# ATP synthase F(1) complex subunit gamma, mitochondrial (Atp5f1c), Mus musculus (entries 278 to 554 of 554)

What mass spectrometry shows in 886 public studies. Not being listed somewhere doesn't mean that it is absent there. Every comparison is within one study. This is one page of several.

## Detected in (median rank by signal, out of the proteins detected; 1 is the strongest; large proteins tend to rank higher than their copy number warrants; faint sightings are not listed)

trachea [#340 of 1300 (1 study)]
midbrain [#680 of 5100 (1 study)]
lung neutrophils [#610 of 4000 (2 studies, 350 to 860)]
ileum (Mus musculus with Schistosoma mansoni) [#320 of 1100 (1 study)]
activated B cells [#850 of 7800 (2 studies, 540 to 1200)]
4-cell embryo [#400 of 1700 (4 studies, 290 to 560)]
lung endothelial cells [#290 of 900 (1 study)]
Renca cells [#300 of 920 (1 study)]
NCU10K cells [#590 of 3600 (1 study)]
full-grown oocytes [#560 of 3200 (2 studies, 380 to 730)]
blood basophils [#600 of 3700 (1 study)]
bone marrow-derived macrophages [#590 of 3500 (11 studies, middle half 420 to 750)]
LSK hematopoietic stem and progenitor cells [#390 of 1500 (1 study)]
Pfa1 embryonic fibroblasts [#440 of 1900 (1 study)]
bone marrow monocytes [#650 of 4100 (1 study)]
bone marrow neutrophils [#620 of 3700 (4 studies, 360 to 930)]
type II pneumocytes [#420 of 1600 (1 study)]
tail tendon [#510 of 2300 (1 study)]
metaphase II oocytes [#420 of 1600 (1 study)]
oocytes [#470 of 2000 (6 studies, 180 to 650)]
cornea [#340 of 1000 (2 studies, 300 to 380)]
naive CD4+ T cells [#640 of 3500 (4 studies, 270 to 1000)]
intestinal crypt (Paneth cell-enriched) [#350 of 1000 (1 study)]
mast cells [#900 of 6600 (1 study)]
pre-B cells [#610 of 3000 (2 studies, 500 to 720)]
pluripotent stem cells [#940 of 7000 (1 study)]
skin fibroblasts [#830 of 5400 (1 study)]
femur [#690 of 3700 (2 studies, 590 to 790)]
tendon [#620 of 3000 (2 studies, 84 to 1200)]
immortalized macrophages [#680 of 3400 (2 studies, 400 to 950)]
cortical projection neurons [#440 of 1400 (1 study)]
hepatocellular carcinoma tumor [#400 of 1100 (1 study)]
2-cell embryo [#520 of 1800 (2 studies, 420 to 610)]
muscle satellite cells [#630 of 2700 (1 study)]
lung tumor-derived cells [#520 of 1800 (1 study)]
gonadal white adipose tissue [#400 of 1000 (1 study)]
blood myeloid cells [#980 of 6000 (1 study)]
pancreatic beta cells [#660 of 2700 (2 studies, 560 to 760)]
1-cell embryo [#580 of 2000 (2 studies, 450 to 720)]
pericytes [#930 of 5000 (1 study)]
liver endothelial cells [#840 of 4100 (1 study)]
cornea (Mus musculus with Homo sapiens) [#390 of 830 (1 study)]
neocortex [#990 of 5100 (1 study)]
cochlea [#520 of 1300 (1 study)]
Th17 cells [#840 of 3100 (1 study)]
rod photoreceptors [#490 of 1100 (1 study)]
spleen T cells [#890 of 3300 (1 study)]
middle cerebral artery [#520 of 1100 (1 study)]
aortic arch [#730 of 1900 (2 studies, 620 to 840)]
cardiac endothelial cells [#840 of 2100 (1 study)]
kidney abscess (Mus musculus with Staphylococcus aureus) [#850 of 2100 (1 study)]
bone marrow stromal cells [#530 of 800 (1 study)]
pancreatic ductal adenocarcinoma xenograft (Homo sapiens with Mus musculus) [#1000 of 2800 (1 study)]
urine [#870 of 2000 (1 study)]
synovial fluid cells [#1100 of 3100 (1 study)]
cecal contents (microbial community with Mus musculus) [#850 of 1800 (1 study)]
RIL-175 cells [#910 of 1900 (1 study)]
monocytic MDSCs [#1000 of 1900 (1 study)]
E0771 cells [#1900 of 6000 (1 study)]
saliva [#1300 of 2700 (1 study)]
renal proximal tubule cells [#1300 of 2000 (1 study)]
lens fiber cells [#1400 of 2300 (1 study)]
activated CD4+ T cells [#2100 of 4600 (2 studies, 1600 to 2500)]
mammary xenograft tumor (Homo sapiens with Mus musculus) [#4800 of 8100 (1 study)]

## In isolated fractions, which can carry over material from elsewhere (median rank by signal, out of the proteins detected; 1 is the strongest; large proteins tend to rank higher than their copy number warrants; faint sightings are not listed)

prefrontal cortex, synaptic membranes [#9 of 3100 (1 study)]
hippocampus, synaptic membranes [#14 of 2900 (1 study)]
heart, decellularized extracellular matrix [#16 of 2600 (1 study)]
striatum, synaptic mitochondria [#13 of 1000 (1 study)]
cerebellum, synaptic membranes [#26 of 3000 (1 study)]
primary hepatocytes, insoluble fraction [#28 of 2200 (1 study)]
striatum, synaptic membranes [#33 of 2700 (2 studies, 17 to 49)]
heart, membranes [#40 of 3800 (2 studies, 38 to 43)]
cortical neuron soma, soma [#67 of 5800 (1 study)]
kidney tubular epithelial cells, mitochondria [#34 of 1400 (1 study)]
skeletal muscle, mitochondria [#20 of 390 (2 studies, 17 to 24)]
retina photoreceptor segments, photoreceptor segments [#58 of 3000 (1 study)]
heart, mitochondria [#31 of 840 (11 studies, middle half 28 to 57)]
hippocampus, P2 membrane fraction [#58 of 2900 (1 study)]
small intestinal epithelial cells, membranes [#89 of 6400 (1 study)]
cerebral cortex, synaptosomes [#95 of 6400 (2 studies, 90 to 100)]
brown adipocytes, mitochondria [#70 of 3200 (1 study)]
brain, mitochondria [#58 of 2100 (2 studies, 4 to 110)]
inferior colliculus, synaptosome-enriched P2 fraction [#91 of 4700 (1 study)]
heart left ventricle, soluble fraction [#83 of 3800 (1 study)]
cerebral cortex, synaptic membranes [#46 of 1100 (1 study)]
bone marrow, membranes [#130 of 8500 (1 study)]
synaptosomes [#78 of 2300 (2 studies, 68 to 88)]
hippocampus, synaptosomes [#110 of 3900 (6 studies, 56 to 130)]
GT1-7 cells, light organelle pellet [#100 of 3500 (1 study)]
spinal cord, insoluble fraction [#110 of 3800 (1 study)]
brain, synaptosomes [#79 of 1800 (1 study)]
spleen, integral membranes [#89 of 2200 (1 study)]
cerebellar neurons, axons [#64 of 1100 (1 study)]
retina, membranes [#120 of 4200 (1 study)]
liver, membranes [#110 of 3500 (1 study)]
brain and spinal cord, myelin [#130 of 4400 (1 study)]
mesothelial cells, membranes [#170 of 6000 (1 study)]
skeletal muscle, soluble fraction [#120 of 3100 (1 study)]
gastrocnemius muscle, soluble fraction [#150 of 4300 (1 study)]
hepatic stellate cells, membranes [#140 of 3900 (1 study)]
striatum, crude synaptosomes [#67 of 830 (1 study)]
striatum synaptosomes, synaptosomes [#120 of 2500 (1 study)]
liver, cytoplasm [#190 of 6600 (1 study)]
brain, synaptic vesicles [#130 of 3100 (1 study)]
brain, membranes [#150 of 3700 (4 studies, 110 to 230)]
intestinal organoids, mitochondria [#130 of 2700 (1 study)]
kidney, nuclear extract [#230 of 7200 (1 study)]
heart, integral membranes [#89 of 1100 (1 study)]
skeletal muscle, insoluble fraction [#120 of 1800 (1 study)]
cortical neuron neurites, neurites [#200 of 4500 (1 study)]
liver, mitochondria [#130 of 1600 (9 studies, middle half 80 to 150)]
induced regulatory T cells, cell surface [#150 of 2400 (1 study)]
frontal cortex, synaptosomes [#180 of 3000 (1 study)]
cortical neurons, axons [#120 of 1100 (1 study)]
neocortex, polysomes [#150 of 2000 (1 study)]
splenic dendritic cells, intracellular compartment [#130 of 1500 (1 study)]
neocortex, 80S ribosomes [#170 of 2200 (1 study)]
skeletal muscle, integral membranes [#120 of 1100 (1 study)]
skeletal muscle, myofibrillar fraction [#120 of 1100 (1 study)]
embryonic stem cells, nuclear extract [#240 of 3800 (1 study)]
striatum, synaptosomes [#260 of 4300 (2 studies, 100 to 420)]
forebrain, integral membranes [#180 of 1900 (1 study)]
cerebral cortex, synaptoneurosomes [#200 of 2300 (1 study)]
liver, nuclear extract [#340 of 6500 (1 study)]
sciatic nerve, myelin [#130 of 1000 (1 study)]
C2C12 cells, cytoplasm [#360 of 6900 (1 study)]
brain, myelin [#130 of 840 (4 studies, 120 to 180)]
brain, mitochondrial-derived vesicles [#80 of 330 (1 study)]
Neuro-2a cells, soluble fraction [#160 of 1300 (1 study)]
embryonic fibroblasts, membranes [#300 of 3700 (1 study)]
Engelbreth-Holm-Swarm sarcoma, extracellular matrix [#200 of 1600 (1 study)]
GT1-7 cells, mitochondria [#290 of 3400 (1 study)]
kidney, extracted fraction [#240 of 2300 (1 study)]
retina outer nuclear layer, outer nuclear layer [#310 of 3200 (1 study)]
brain, synaptoneurosomes [#360 of 4300 (1 study)]
hippocampus, FACS-sorted mossy fiber synaptosomes [#280 of 2400 (1 study)]
kidney, mitochondria [#200 of 1100 (2 studies, 51 to 340)]
cerebral cortex, cytosol [#540 of 8200 (1 study)]
stem cells, chromatin [#390 of 4300 (1 study)]
embryonic stem cells, nucleus [#490 of 6700 (1 study)]
brown adipose tissue, mitochondria [#210 of 1200 (5 studies, 120 to 240)]
pancreas, extracellular matrix-enriched fraction [#210 of 1200 (1 study)]
embryonic stem cells, ribosome pellet [#170 of 730 (1 study)]
kidney, integral membranes [#260 of 1700 (1 study)]
brain, amyloid plaques [#160 of 610 (1 study)]
primary myoblasts, cytoplasm [#410 of 3800 (1 study)]
C2C12 cells, nucleus [#520 of 5800 (1 study)]
intestine, integral membranes [#300 of 1900 (1 study)]
gonadal white adipocytes, culture medium [#570 of 6900 (1 study)]
urinary bladder, integral membranes [#300 of 1800 (1 study)]
brain, nucleus [#390 of 3100 (1 study)]
tail tendon, soluble fraction [#380 of 2600 (1 study)]
adipocytes, extracellular vesicles [#320 of 1800 (1 study)]
lung, integral membranes [#360 of 2200 (1 study)]
RAW264.7 cells, phagosomes [#410 of 2800 (1 study)]
Neuro-2a cells, insoluble fraction [#220 of 800 (1 study)]
splenic dendritic cells, plasma membrane [#330 of 1400 (1 study)]
lung, nuclear extract [#790 of 7400 (1 study)]
macrophages, ribosomes [#360 of 1400 (1 study)]
skeletal muscle, cytosol [#380 of 1500 (1 study)]
embryonic fibroblasts, chromatin gradient fraction 2 [#450 of 1900 (1 study)]
lung, insoluble fraction [#480 of 2000 (1 study)]
lung, soluble fraction [#500 of 1900 (1 study)]
cortical neurons, membranes [#540 of 2100 (1 study)]
brain, extracellular vesicles [#720 of 3700 (1 study)]
lung, extracellular vesicles [#720 of 3600 (1 study)]
iKras PDAC cells, OOPS organic phase [#620 of 2600 (1 study)]
bone marrow-derived macrophages, phagosomes [#570 of 2100 (1 study)]
liver, nucleus [#740 of 2800 (1 study)]
embryonic stem cells, mitotic chromosomes [#810 of 3100 (1 study)]
small intestinal epithelial cells, cytosol [#1200 of 4900 (1 study)]
T-cell blasts, T-cell immunological synaptosomes [#960 of 3300 (1 study)]
brain endothelial cells, extracellular vesicles [#1200 of 4900 (1 study)]

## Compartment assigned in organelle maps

mitochondrion [cortical neurons, kidney, liver, tibialis anterior muscle, E14TG2a cells, RAW264.7 cells]

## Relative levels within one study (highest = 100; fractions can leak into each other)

heart mitochondria 100, liver mitochondria 40, kidney mitochondria 36, brown adipose tissue mitochondria 9
right ventricle 100, left ventricle 83, left atrium 33, right atrium 31
heart 100, kidney 61, cerebellum 52, skeletal muscle 45, down to lung 24
intestinal smooth muscle 100, intestinal villus 91, intestinal crypt (Paneth cell-enriched) 46
kidney 100, lung 19, thymus 6, spleen 6
brain nucleus 100, liver nucleus 23, brain pericentric heterochromatin 7, liver pericentric heterochromatin 3
muscle-tendon junction 100, skeletal muscle 96, tendon 39
heart 100, skeletal muscle 42, kidney 21, brain 21, down to spleen 4
dorsal spinal cord 100, dorsal root ganglion 39, sciatic nerve 30, paw skin 22
fractions of 4T1 cells: blebbisomes 100, 2800 g pellet 67, motile vesicles 26, large extracellular vesicles 19, down to small extracellular vesicles 1

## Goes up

Myc knockout vs control, in splenic follicular B cells from mice, sorted and activated in culture with anti-IgM and IL-4 for 24 h: 1.6x (n=3)
anti-CD40 (40 h) vs naive, in B cells purified from lymph nodes of adult C57BL/6 mice: 1.5x (n=3)
anti-CD40 + IL-4 (40 h) vs naive, in B cells purified from lymph nodes of adult C57BL/6 mice: 1.6x (n=3)
anti-IgM (40 h) vs naive, in B cells purified from lymph nodes of adult C57BL/6 mice: 1.7x (n=3)
anti-IgM + anti-CD40 + IL-4 (40 h) vs naive, in B cells purified from lymph nodes of adult C57BL/6 mice: 1.5x (n=3)
anti-IgM + IL-4 (40 h) vs naive, in B cells purified from lymph nodes of adult C57BL/6 mice: 1.5x (n=3)
mTOR inhibitor (2 days) vs normal E4.5, in single pre-implantation mouse embryos: 1.5x (n=5)
4 weeks vs 1 week of age, in brain of C57BL/6J mice: 2.5x (n=9)
cold (6 °C) for 3 days vs thermoneutrality (30 °C), in crude mitochondrial fraction from brown adipose tissue of adult mice: 1.6x (n=3)
cold (6 °C) for 7 days vs thermoneutrality (30 °C), in crude mitochondrial fraction from brown adipose tissue of adult mice: 1.6x (n=3)
DSS colitis day 80 vs healthy, in decellularized extracellular matrix of colon from mice: 1.7x (n=5)
CYLD-deficient vs wild-type, day 3 of reprogramming, in mouse embryonic fibroblasts and early iPSC colonies during reprogramming with Yamanaka factors: 1.9x (n=3)
COX10 knockout vs wild type, in gastrocnemius muscle of adult male mice: 2x (n=3)
Ant1 knockout vs wild type, in hearts of C57BL/6J mice: 1.9x (n=3)
hypoxia (10% O2) 48 h vs normoxia, in mouse HL-1 cardiomyocyte cells: 1.8x (n=3)
day 4 neutrophils vs day 0 progenitors, control cells, in neutrophils differentiated from mouse Hoxb8 cells for 4 days vs mouse Hoxb8 cell-derived progenitors, before differentiation: 1.7x (n=3)
differentiated enterocyte-like state (Wnt inhibition with IWP-2) vs crypt-like state (Wnt stimulation with CHIR99021), in mini-gut organoids grown from mouse Lgr5+ intestinal stem cells in Matrigel: 1.6x (n=3)
differentiated (Wnt inhibition, IWP-2) vs crypt-like (Wnt stimulation, CHIR99021), in mini-gut organoids grown in Matrigel from mouse Lgr5+ intestinal stem cells: 1.5x (n=3)
4 weeks vs 1 week of age, in kidney of C57BL/6J mice: 2.8x (n=10)
4 weeks vs 1 week of age, in liver of C57BL/6J mice: 1.5x (n=10)
osmotic stress (sucrose 450 mosm/L, 24 h) vs control medium, both mock transfected, in mouse embryonic fibroblast (MEF) cells: 1.5x (n=5)
24 h 2D culture of primary hepatocytes vs whole liver, in primary hepatocytes isolated from liver of adult male C57BL/6NTac mice and 2D-cultured vs liver of adult male C57BL/6NTac mice: 3.9x (n=8)
Ube2h conditional knockout (Vav1-Cre) vs wild type, in sorted blood reticulocytes of mice: 1.4x (n=3)
cold (5 °C) vs thermoneutral (30 °C), 3 weeks, in subcutaneous white adipose tissue of male C57BL/6J mice: 1.6x (n=5)

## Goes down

Lactobacillus reuteri lysate vs untreated, day 8 of differentiation, in 3T3-L1 adipocytes differentiated in culture: 1.8x (n=4)
trametinib plus nintedanib (3 days) vs untreated, in secreted proteins in concentrated culture supernatant of mouse 9091 pancreatic cancer cells: 3.1x (n=3)
wild-type C. rodentium-attached cells (6 dpi) vs uninfected, in EpCAM+ colonic epithelial cells sorted from distal colon of C57BL/6 mice: 1.4x (n=3)
Usp30 knockout vs wild type, IL-2 maintained, in in vitro activated cytotoxic T lymphocytes from mouse, maintained in IL-2: 4.3x (n=4)
Usp30 knockout vs wild type, both restimulated with anti-CD3 for 4.5 h, in in vitro activated cytotoxic T lymphocytes from mouse, maintained in IL-2: 3.8x (n=4)
Usp30 knockout vs wild type, both restimulated with anti-CD3 for 4.5 h plus cycloheximide, in in vitro activated cytotoxic T lymphocytes from mouse, maintained in IL-2: 4.6x (n=4)
24 h of epiblast-like cell induction vs untreated, in mouse embryonic stem cells (E14TG2a) differentiated towards epiblast-like cells: 1.5x (n=4)
48 h of epiblast-like cell induction vs untreated, in mouse embryonic stem cells (E14TG2a) differentiated towards epiblast-like cells: 1.6x (n=4)
RAPIDASH eluate vs sucrose cushion pellet, in ribosome-associated proteins enriched by RAPIDASH from mouse E14 embryonic stem cells vs ribosome-containing sucrose cushion pellet from mouse E14 embryonic stem cells: 2.2x (n=3)
8 weeks high-fat diet vs 8 weeks regular chow, in epididymal visceral white adipose tissue of mice: 1.8x (n=5)
4 weeks high-fat diet then 4 weeks chow vs 8 weeks regular chow, in epididymal visceral white adipose tissue of mice: 1.5x (n=5)
heterozygous Chchd10 mutant knock-in vs wild type, in heart tissue of mice: 2.1x (n=4)
Rbm20 R636Q knock-in vs wild type, in NP-40 soluble fraction of left ventricles of 14-17 week old mice: 1.5x (n=6)
Pam3CSK4 (100 ng/mL, 6 h) vs untreated, in immortalized bone-marrow-derived macrophages from mice: 1.6x (n=3)
Pam3CSK4 priming then transfected Kdo2-lipid A vs untreated, in immortalized bone-marrow-derived macrophages from mice: 1.6x (n=3)
Pam3CSK4 priming then transfected lipid IVa vs untreated, in immortalized bone-marrow-derived macrophages from mice: 2.7x (n=3)
unilateral ureteral obstruction vs sham operation, in kidney of adult mice: 3.7x (n=5)
liver-specific Uox knockout vs control, in kidney of mice with hepatocyte-specific Uox deletion and control mice: 1.5x (n=6)
DEN-induced tumor vs nontumor tissue of DEN-treated mice, in mitochondria isolated from liver of adult C3H/HeJ mice: 1.6x (n=9)
Apc/Smad4 intestinal cancer cachexia vs wild-type littermates, males, in liver of C57BL/6N-background mice: 1.4x (n=2)
SEKI melanoma xenograft cachexia vs tumour-free controls, females, in liver of BALB/c nude mice: 1.4x (n=2)
CCl4 vs olive oil control, in liver of male C57BL/6 mice: 1.3x (n=3)
hepatocyte Tsc1 knockout with RagA GTP vs wild type, in livers of adult female mice after 24 h fasting: 1.4x (n=4)
advanced NASH (fibrotic) vs normal, in liver of mice: 1.5x (n=8)
hepatocyte-specific Atg7 knockout vs control, in cytoplasmic fraction of livers from 3-month-old C57BL/6 mice: 2.3x
hepatocyte Atg7 knockout with p62 S351A vs control, in cytoplasmic fraction of livers from 3-month-old C57BL/6 mice: 1.9x
lean-mouse adipocyte EVs (ultracentrifugation) vs vehicle, in SILAC heavy-labelled mouse MIN6 insulinoma cells: 1.7x (n=4)
obese-mouse adipocyte EVs (ultracentrifugation) vs vehicle, in SILAC heavy-labelled mouse MIN6 insulinoma cells: 1.8x (n=4)
valinomycin vs vehicle, in mouse NIH-3T3 fibroblasts: 1.6x (n=3)
Pkp2 conditional knockout vs control, in right ventricle of mice: 1.6x (n=5)
chronic hypoxia vs standard chow diet (normoxia), in right ventricle of adult mice: 1.7x (n=4)
smooth muscle-specific LRP1 knockout vs wild type, in superior mesenteric artery of 14-week-old mice: 1.5x (n=4)

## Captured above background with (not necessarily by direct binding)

FAM134B1/FAM134B2 complex pull-down vs uninduced control, in BiCAP GFP-trap pull-downs of FAM134B1-Venus fragment complexes from C2C12 myotubes: 2.3x (n=4)
TUBA4A pull-down vs GFP alone, in affinity pull-downs from cultured mouse cells: quantified only in TUBA4A bait (n=8)
AMPK-alpha pull-down vs normal IgG pull-down, after sham injury, in immunoprecipitates from lysed sciatic dorsal root ganglia of adult mice: 2.5x (n=2)
PSD95-FLAG pull-down vs no-FLAG control, in anti-FLAG pull-downs from hippocampus of P150 mice: 14x (n=3)
photocatalyst CAT-S labeling vs no-catalyst control, in streptavidin pull-downs of mitochondrial proximity-labeled proteins from dissociated kidney cells of healthy C57BL/6 mice: 2.1x (n=3)
HA-FLAG-CCNF pull-down vs HA-FLAG-TBC1D7 pull-down, in anti-HA pull-downs from mouse N2a cells stably expressing HA-FLAG-tagged proteins: 2.9x (n=3)
5' triphosphate ssRNA vs 5' hydroxyl ssRNA, in nucleic acid affinity pull-downs from lysates of mouse RAW 264.7 macrophages: 4x (n=4)

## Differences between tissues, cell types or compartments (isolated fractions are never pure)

big EVs vs small EVs, in Mus musculus 4T1 cells: quantified only in big EVs (n=3)
MoVes vs small EVs, in extracellular vesicles from mouse 4T1 breast cancer cells: 36x higher (n=3)
pericentric heterochromatin vs whole nuclei, brain, in Mus musculus brain: 9.4x lower (n=3)
isolated brain endothelial cells vs full brain tissue, in Mus musculus: 1.7x lower (n=4)
dorsal spinal cord vs dorsal root ganglia, in Mus musculus: 2.4x higher (n=6)
heart vs brown adipose tissue, in Mus musculus mitochondria: 12x higher (n=5)
heart vs skeletal muscle, in Mus musculus: 2x higher (n=4)
crypt region (Paneth cell-enriched) vs villi, in laser-capture microdissected regions of mouse small intestine: 1.9x lower (n=3)
crypt region (Paneth cell-enriched) vs smooth muscle, in laser-capture microdissected regions of mouse small intestine: 2.1x lower (n=3)
kidney vs brain, in Mus musculus: 1.3x higher (n=2)
kidney vs liver, ZT7, in Mus musculus nuclear extract: 1.9x higher (n=3)
kidney vs liver, ZT10, in Mus musculus nuclear extract: 1.7x higher (n=3)
abscess vs cortex, 4 days post infection, in Mus musculus: 6.2x lower (n=3)
left atrium vs left ventricle, in heart tissue of mice: 2.3x lower (n=3)
liver vs heart, in Mus musculus mitochondria: 2.5x lower (n=5)
liver vs kidney, in Mus musculus: 1.4x lower (n=4)
pericentric heterochromatin vs whole nuclei, liver, in Mus musculus liver: 8.4x lower (n=3)
lung vs kidney, in Mus musculus: 6x lower (n=3)
lung vs liver, ZT10, in Mus musculus nuclear extract: 4.8x lower (n=3)
outer nuclear layer vs photoreceptor segments, in control mice, in Mus musculus: 8.6x lower (n=6)
right atrium vs right ventricle, in heart tissue of mice: 3.1x lower (n=3)
epithelial cell-enriched fraction vs whole jejunum tissue, in Mus musculus: 1.5x higher (n=9)
TIS vs parental cell lysate, in Mus musculus T-cell blasts: 2.4x lower (n=3)
exosomes vs parental cell lysate, in Mus musculus T-cell blasts: 11x lower (n=3)
TIS vs parental cell lysate, in Mus musculus T-cell blasts: 5.6x lower (n=3)
exosomes vs parental cell lysate, in Mus musculus T-cell blasts: 28x lower (n=3)
tendon vs central muscle, in soleus muscle of mice, dissected into parts: 2.5x lower (n=4)
tendon vs muscle-tendon junction, in soleus muscle of mice, dissected into parts: 2.6x lower (n=4)

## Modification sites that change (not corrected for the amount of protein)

S146 phosphorylation (Q91VR2): dexamethasone vs untreated, both insulin-stimulated, in mouse 3T3-L1 adipocytes differentiated in culture: 1.7x higher (n=4)
S146 phosphorylation (Q91VR2): TNF vs untreated, both insulin-stimulated, in mouse 3T3-L1 adipocytes differentiated in culture: 1.9x lower (n=4)